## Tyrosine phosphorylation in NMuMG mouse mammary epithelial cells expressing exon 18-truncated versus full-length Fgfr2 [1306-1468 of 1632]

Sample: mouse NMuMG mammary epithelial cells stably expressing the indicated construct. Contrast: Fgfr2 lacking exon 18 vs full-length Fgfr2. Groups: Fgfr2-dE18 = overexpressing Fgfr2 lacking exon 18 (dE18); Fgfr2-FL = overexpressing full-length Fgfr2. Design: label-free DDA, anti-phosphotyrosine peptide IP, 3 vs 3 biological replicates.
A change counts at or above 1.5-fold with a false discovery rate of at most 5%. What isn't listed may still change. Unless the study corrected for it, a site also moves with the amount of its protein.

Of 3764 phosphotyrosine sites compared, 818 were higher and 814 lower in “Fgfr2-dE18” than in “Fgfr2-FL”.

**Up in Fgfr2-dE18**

| Gene name | Site | Protein id | Protein name | Fold | Same direction in |
| --- | --- | --- | --- | --- | --- |
| Capns1 | Y87 | O88456 | Calpain small subunit 1 | 1.9x | 3/3 |
| Ptprn | Y628 | Q60673 | Receptor-type tyrosine-protein phosphatase-like N | 1.9x | 3/3 |
| Adgrl3 | Y1502 | Q80TS3 | Adhesion G protein-coupled receptor L3 | 1.9x | 3/3 |
| Rock2 | Y722 | P70336 | Rho-associated protein kinase 2 | 1.9x | 3/3 |
| Epha2 | Y792 | Q03145 | Ephrin type-A receptor 2 | 1.9x | 3/3 |
| Smad4 | Y117 | P97471 | Mothers against decapentaplegic homolog 4 | 1.9x | 2/2 |
| Sipa1l3 | Y1405 | G3X9J0 | Signal-induced proliferation-associated 1-like protein 3 | 1.9x | 3/3 |
| Rida | Y21 | P52760 | 2-iminobutanoate/2-iminopropanoate deaminase | 1.9x | 3/3 |
| Tjp2 | Y408 | Q9Z0U1 | Tight junction protein 2 | 1.9x | 2/2 |
| Arhgap1 | Y64 | Q5FWK3 | Rho GTPase-activating protein 1 | 1.9x | 3/3 |
| Tjp1 | Y1194 | P39447 | Tight junction protein 1 | 1.9x | 3/3 |
| Adgrl3 | Y1482 | Q80TS3 | Adhesion G protein-coupled receptor L3 | 1.9x | 3/3 |
| Septin9 | Y388 | Q80UG5 | Septin-9 | 1.9x | 3/3 |
| Ctnnb1 | Y30 | Q02248 | Catenin beta-1 | 1.9x | 2/2 |
| Fh | Y107 | P97807 | Fumarate hydratase, mitochondrial | 1.9x | 3/3 |
| Eif4b | Y211 | Q8BGD9 | Eukaryotic translation initiation factor 4B | 1.9x | 3/3 |
| Psmb1 | Y149 | O09061 | Proteasome subunit beta type-1 | 1.9x | 3/3 |
| Spred1 | Y259 | Q924S8 | Sprouty-related, EVH1 domain-containing protein 1 | 1.8x | 2/2 |
| Ccdc124 | Y38 | Q9D8X2 | Coiled-coil domain-containing protein 124 | 1.8x | 3/3 |
| Ppp1r12a | Y496 | Q9DBR7 | Protein phosphatase 1 regulatory subunit 12A | 1.8x | 3/3 |
| Kif5b | Y516 | Q61768 | Kinesin-1 heavy chain | 1.8x | 2/2 |
| Cct2 | Y297 | P80314 | T-complex protein 1 subunit beta | 1.8x | 3/3 |
| Pafah1b1 | Y28 | P63005 | Platelet-activating factor acetylhydrolase IB subunit beta | 1.8x | 3/3 |
| Uaca | Y380 | Q8CGB3 | Uveal autoantigen with coiled-coil domains and ankyrin repeats | 1.8x | 3/3 |
| Tmod3 | Y86 | Q9JHJ0 | Tropomodulin-3 | 1.8x | 3/3 |
| Cyc1 | Y174 | Q9D0M3 | Cytochrome c1, heme protein, mitochondrial | 1.8x | 2/2 |
| Gbp1 | Y431 | Q01514 | Guanylate-binding protein 1 | 1.8x | 3/3 |
| Gprc5b | Y383 | Q923Z0 | G-protein coupled receptor family C group 5 member B | 1.8x | 3/3 |
| Anxa5 | Y295 | P48036 | Annexin A5 | 1.8x | 2/2 |
| Usp9x | Y367 | P70398 | Ubiquitin carboxyl-terminal hydrolase 9X | 1.8x | 3/3 |
| Eif1ax | Y106 | Q8BMJ3 | Eukaryotic translation initiation factor 1A, X-chromosomal | 1.8x | 2/2 |
| Dlg5 | Y1243 | E9Q9R9 | Disks large homolog 5 | 1.8x | 3/3 |
| Vasp | Y39 | P70460 | Vasodilator-stimulated phosphoprotein | 1.8x | 3/3 |
| Ophn1 | Y370 | Q99J31 | Oligophrenin-1 | 1.8x | 2/2 |
| Taok1 | Y610 | Q5F2E8 | Serine/threonine-protein kinase TAO1 | 1.8x | 3/3 |
| Psma1 | Y153 | Q9R1P4 | Proteasome subunit alpha type-1 | 1.8x | 2/2 |
| Jag1 | Y1139 | Q9QXX0 | Protein jagged-1 | 1.8x | 3/3 |
| Anxa2 | Y238 | P07356 | Annexin A2 | 1.8x | 3/3 |
| Triobp | Y1503 | Q99KW3 | TRIO and F-actin-binding protein | 1.8x | 2/2 |
| Afdn | Y1230 | Q9QZQ1 | Afadin | 1.8x | 3/3 |
| Magi1 | Y159 | Q6RHR9 | Membrane-associated guanylate kinase, WW and PDZ domain-containing protein 1 | 1.8x | 3/3 |
| Calm3 | Y100 | P0DP28 | Calmodulin-3 | 1.8x | 3/3 |
| Uba1 | Y542 | Q02053 | Ubiquitin-like modifier-activating enzyme 1 | 1.8x | 3/3 |
| Cttn | Y104 | Q60598 | Src substrate cortactin | 1.8x | 3/3 |
| Ndufs6 | Y43 | P52503 | NADH dehydrogenase [ubiquinone] iron-sulfur protein 6, mitochondrial | 1.8x | 2/2 |
| Apc | Y861 | Q61315 | Adenomatous polyposis coli protein | 1.8x | 3/3 |
| Aldh2 | Y444 | P47738 | Aldehyde dehydrogenase, mitochondrial | 1.8x | 3/3 |
| Rasa4 | Y29 | Q6PFQ7 | Ras GTPase-activating protein 4 | 1.8x | 3/3 |
| Gpm6b | Y32 | P35803 | Neuronal membrane glycoprotein M6-b | 1.8x | 2/2 |
| Usp15 | Y926 | Q8R5H1 | Ubiquitin carboxyl-terminal hydrolase 15 | 1.8x | 3/3 |
| Ppp1r18 | Y434 | Q8BQ30 | Phostensin | 1.8x | 3/3 |
| Ldlr | Y847 | P35951 | Low-density lipoprotein receptor | 1.8x | 3/3 |
| Syap1 | Y74 | Q9D5V6 | Synapse-associated protein 1 | 1.8x | 3/3 |
| Ehd1 | Y453 | Q9WVK4 | EH domain-containing protein 1 | 1.8x | 3/3 |
| Myo5b | Y388 | P21271 | Unconventional myosin-Vb | 1.8x | 3/3 |
| Adgrl3 | Y1339 | Q80TS3 | Adhesion G protein-coupled receptor L3 | 1.7x | 3/3 |
| Wdr1 | Y398 | O88342 | WD repeat-containing protein 1 | 1.7x | 2/2 |
| Abi1 | Y447 | Q8CBW3 | Abl interactor 1 | 1.7x | 3/3 |
| Sigirr | Y401 | Q9JLZ8 | Single Ig IL-1-related receptor | 1.7x | 3/3 |
| Dusp7 | Y172 | Q91Z46 | Dual specificity protein phosphatase 7 | 1.7x | 2/2 |
| Ubap2 | Y1129 | Q91VX2 | Ubiquitin-associated protein 2 | 1.7x | 3/3 |
| Ahcyl1 | Y527 | Q80SW1 | S-adenosylhomocysteine hydrolase-like protein 1 | 1.7x | 3/3 |
| Hccs | Y67 | P53702 | Holocytochrome c-type synthase | 1.7x | 3/3 |
| Eif1 | Y79 | P48024 | Eukaryotic translation initiation factor 1 | 1.7x | 2/2 |
| Lims1 | Y244 | Q99JW4 | LIM and senescent cell antigen-like-containing domain protein 1 | 1.7x | 2/2 |
| Baiap2l1 | Y274 | Q9DBJ3 | BAR/IMD domain-containing adapter protein 2-like 1 | 1.7x | 3/3 |
| Epha4 | Y798 | Q03137 | Ephrin type-A receptor 4 | 1.7x | 3/3 |
| Vps45 | Y318 | P97390 | Vacuolar protein sorting-associated protein 45 | 1.7x | 3/3 |
| Slc4a7 | Y49 | Q8BTY2 | Sodium bicarbonate cotransporter 3 | 1.7x | 3/3 |
| Gsdme | Y254 | Q9Z2D3 | Gasdermin-E | 1.7x | 3/3 |
| Gtf2f2 | Y196 | Q8R0A0 | General transcription factor IIF subunit 2 | 1.7x | 3/3 |
| Psma7 | Y153 | Q9Z2U0 | Proteasome subunit alpha type-7 | 1.7x | 2/2 |
| Ap2b1 | Y121 | Q9DBG3 | AP-2 complex subunit beta | 1.7x | 3/3 |
| Sptan1 | Y601 | P16546 | Spectrin alpha chain, non-erythrocytic 1 | 1.7x | 3/3 |
| Chchd3 | Y53 | Q9CRB9 | MICOS complex subunit Mic19 | 1.7x | 3/3 |
| Pik3ca | Y317 | P42337 | Phosphatidylinositol 4,5-bisphosphate 3-kinase catalytic subunit alpha isoform | 1.7x | 3/3 |
| Maea | Y19 | Q4VC33 | E3 ubiquitin-protein transferase MAEA | 1.7x | 3/3 |
| Sf3b3 | Y1167 | Q921M3 | Splicing factor 3B subunit 3 | 1.7x | 2/2 |
| Ndufaf2 | Y136 | Q59J78 | NADH dehydrogenase [ubiquinone] 1 alpha subcomplex assembly factor 2 | 1.7x | 3/3 |
| Klc1 | Y358 | O88447 | Kinesin light chain 1 | 1.7x | 3/3 |
| Sptan1 | Y1261 | P16546 | Spectrin alpha chain, non-erythrocytic 1 | 1.7x | 2/2 |

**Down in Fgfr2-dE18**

| Symbol | Residue | Accession | Protein | Fold | Same direction in |
| --- | --- | --- | --- | --- | --- |
| Gjb4 | Y237 | Q02738 | Gap junction beta-4 protein | 1.9x | 2/2 |
| Ddr1 | Y795 | Q03146 | Epithelial discoidin domain-containing receptor 1 | 1.9x | 2/2 |
| Tbc1d5 | Y423 | Q80XQ2 | TBC1 domain family member 5 | 1.9x | 2/2 |
| Igsf11 | Y321 | P0C673 | Immunoglobulin superfamily member 11 | 1.9x | 3/3 |
| Tjp1 | Y1360 | P39447 | Tight junction protein 1 | 1.9x | 2/2 |
| Ptpn3 | Y676 | A2ALK8 | Tyrosine-protein phosphatase non-receptor type 3 | 1.9x | 3/3 |
| Axl | Y815 | Q00993 | Tyrosine-protein kinase receptor UFO | 1.8x | 3/3 |
| H2-D1 | Y344 | P01899 | H-2 class I histocompatibility antigen, D-B alpha chain | 1.8x | 3/3 |
| Myl6 | Y86 | Q60605 | Myosin light polypeptide 6 | 1.8x | 2/2 |
| Usp54 | Y541 | Q8BL06 | Ubiquitin carboxyl-terminal hydrolase 54 | 1.8x | 2/2 |
| Dctn2 | Y314 | Q99KJ8 | Dynactin subunit 2 | 1.8x | 3/3 |
| Tns2 | Y846 | Q8CGB6 | Tensin-2 | 1.8x | 2/2 |
| Stam | Y198 | P70297 | Signal transducing adapter molecule 1 | 1.8x | 3/3 |
| Myof | Y443 | Q69ZN7 | Myoferlin | 1.8x | 3/3 |
| Dock1 | Y13 | Q8BUR4 | Dedicator of cytokinesis protein 1 | 1.8x | 2/2 |
| Rpap3 | Y89 | Q9D706 | RNA polymerase II-associated protein 3 | 1.8x | 3/3 |
| Nmt2 | Y111 | O70311 | Glycylpeptide N-tetradecanoyltransferase 2 | 1.8x | 2/2 |
| Pus10 | Y483 | Q9D3U0 | tRNA pseudouridine synthase Pus10 | 1.8x | 3/3 |
| Pla2g4a | Y534 | P47713 | Cytosolic phospholipase A2 | 1.8x | 2/2 |
| Dnajc5 | Y42 | P60904 | DnaJ homolog subfamily C member 5 | 1.8x | 3/3 |
| Rxrb | Y207 | P28704 | Retinoic acid receptor RXR-beta | 1.8x | 2/2 |
| Gab1 | Y259 | Q9QYY0 | GRB2-associated-binding protein 1 | 1.8x | 3/3 |
| Abl1 | Y185 | P00520 | Tyrosine-protein kinase ABL1 | 1.8x | 3/3 |
| Epb41l2 | Y87 | O70318 | Band 4.1-like protein 2 | 1.8x | 3/3 |
| Hgs | Y44 | Q99LI8 | Hepatocyte growth factor-regulated tyrosine kinase substrate | 1.8x | 3/3 |
| Gab3 | Y569 | Q8BSM5 | GRB2-associated-binding protein 3 | 1.8x | 2/2 |
| Epha2 | Y773 | Q03145 | Ephrin type-A receptor 2 | 1.8x | 3/3 |
| Adk | Y341 | P55264 | Adenosine kinase | 1.8x | 2/2 |
| Sh3d19 | Y87 | Q91X43 | SH3 domain-containing protein 19 | 1.8x | 2/2 |
| Palld | Y1373 | Q9ET54 | Palladin | 1.8x | 3/3 |
| Hnrnpm | Y63 | Q9D0E1 | Heterogeneous nuclear ribonucleoprotein M | 1.8x | 2/2 |
| Adar | Y938 | Q99MU3 | Double-stranded RNA-specific adenosine deaminase | 1.8x | 2/2 |
| Stx5 | Y17 | Q8K1E0 | Syntaxin-5 | 1.8x | 3/3 |
| Gab1 | Y660 | Q9QYY0 | GRB2-associated-binding protein 1 | 1.8x | 3/3 |
| Pnpla7 | Y130 | A2AJ88 | Patatin-like phospholipase domain-containing protein 7 | 1.8x | 3/3 |
| Gmnn | Y108 | O88513 | Geminin | 1.8x | 2/2 |
| Il4r | Y300 | P16382 | Interleukin-4 receptor subunit alpha | 1.8x | 2/2 |
| Myl12b | Y156 | Q3THE2 | Myosin regulatory light chain 12B | 1.8x | 3/3 |
| Plxnb2 | Y1235 | B2RXS4 | Plexin-B2 | 1.8x | 3/3 |
| Samhd1 | Y439 | Q60710 | Deoxynucleoside triphosphate triphosphohydrolase SAMHD1 | 1.8x | 3/3 |
| Sh2d3c | Y273 | Q9QZS8 | SH2 domain-containing protein 3C | 1.8x | 2/2 |
| Cr1l | Y177 | Q64735 | Complement component receptor 1-like protein | 1.8x | 2/2 |
| Zdhhc17 | Y56 | Q80TN5 | Palmitoyltransferase ZDHHC17 | 1.8x | 2/2 |
| Afap1 | Y354 | Q80YS6 | Actin filament-associated protein 1 | 1.8x | 2/2 |
| Hnrnpd | Y244 | Q60668 | Heterogeneous nuclear ribonucleoprotein D0 | 1.8x | 2/2 |
| Khdrbs1 | Y440 | Q60749 | KH domain-containing, RNA-binding, signal transduction-associated protein 1 | 1.8x | 3/3 |
| Nisch | Y1382 | Q80TM9 | Nischarin | 1.8x | 3/3 |
| Myof | Y1392 | Q69ZN7 | Myoferlin | 1.8x | 3/3 |
| Zfpl1 | Y215 | Q9DB43 | Zinc finger protein-like 1 | 1.8x | 3/3 |
| Epha7 | Y597 | Q61772 | Ephrin type-A receptor 7 | 1.8x | 3/3 |
| Pik3r1 | Y467 | P26450 | Phosphatidylinositol 3-kinase regulatory subunit alpha | 1.8x | 3/3 |
| Pik3r3 | Y199 | Q64143 | Phosphatidylinositol 3-kinase regulatory subunit gamma | 1.8x | 3/3 |
| Kirrel1 | Y753 | Q80W68 | Kin of IRRE-like protein 1 | 1.8x | 3/3 |
| Anapc5 | Y706 | Q8BTZ4 | Anaphase-promoting complex subunit 5 | 1.7x | 3/3 |
| Dnmt1 | Y983 | P13864 | DNA (cytosine-5)-methyltransferase 1 | 1.7x | 2/2 |
| Pi4k2a | Y465 | Q2TBE6 | Phosphatidylinositol 4-kinase type 2-alpha | 1.7x | 3/3 |
| Hnrnpl | Y264 | Q8R081 | Heterogeneous nuclear ribonucleoprotein L | 1.7x | 2/2 |
| Tamm41 | Y320 | Q3TUH1 | Phosphatidate cytidylyltransferase, mitochondrial | 1.7x | 2/2 |
| Slc12a2 | Y346 | P55012 | Solute carrier family 12 member 2 | 1.7x | 3/3 |
| Tmem9b | Y175 | Q9JJR8 | Transmembrane protein 9B | 1.7x | 3/3 |
| Cav1 | Y6 | P49817 | Caveolin-1 | 1.7x | 3/3 |
| Ttc4 | Y129 | Q8R3H9 | Tetratricopeptide repeat protein 4 | 1.7x | 3/3 |
| Tmem185b | Y337 | Q8R3R5 | Transmembrane protein 185B | 1.7x | 3/3 |
| Rbm14 | Y645 | Q8C2Q3 | RNA-binding protein 14 | 1.7x | 3/3 |
| Ccdc120 | Y395 | A2AEV7 | Coiled-coil domain-containing protein 120 | 1.7x | 3/3 |
| Smg7 | Y771 | Q5RJH6 | Nonsense-mediated mRNA decay factor SMG7 | 1.7x | 3/3 |
| Asap2 | Y296 | Q7SIG6 | Arf-GAP with SH3 domain, ANK repeat and PH domain-containing protein 2 | 1.7x | 2/2 |
| Pdcd6ip | Y608 | Q9WU78 | Programmed cell death 6-interacting protein | 1.7x | 2/2 |
| Slc29a3 | Y10 | Q99P65 | Equilibrative nucleoside transporter 3 | 1.7x | 2/2 |
| Ttk | Y355 | P35761 | Dual specificity protein kinase TTK | 1.7x | 3/3 |
| Tmem237 | Y163 | Q3V0J1 | Transmembrane protein 237 | 1.7x | 2/2 |
| Phldb2 | Y130 | Q8K1N2 | Pleckstrin homology-like domain family B member 2 | 1.7x | 2/2 |
| Pard3 | Y489 | Q99NH2 | Partitioning defective 3 homolog | 1.7x | 3/3 |
| Cbl | Y672 | P22682 | E3 ubiquitin-protein ligase CBL | 1.7x | 3/3 |
| Epha4 | Y596 | Q03137 | Ephrin type-A receptor 4 | 1.7x | 3/3 |
| Exoc4 | Y324 | O35382 | Exocyst complex component 4 | 1.7x | 2/2 |
| Tbc1d5 | Y431 | Q80XQ2 | TBC1 domain family member 5 | 1.7x | 3/3 |
| Snrnp70 | Y126 | Q62376 | U1 small nuclear ribonucleoprotein 70 kDa | 1.7x | 3/3 |
| Otud4 | Y1080 | B2RRE7 | OTU domain-containing protein 4 | 1.7x | 2/2 |
| Plxna4 | Y1626 | Q80UG2 | Plexin-A4 | 1.7x | 3/3 |
| Q8R092 | Y176 | Q8R092 | Protein C1orf43 homolog | 1.7x | 3/3 |
| Ephb6 | Y662 | O08644 | Ephrin type-B receptor 6 | 1.7x | 2/2 |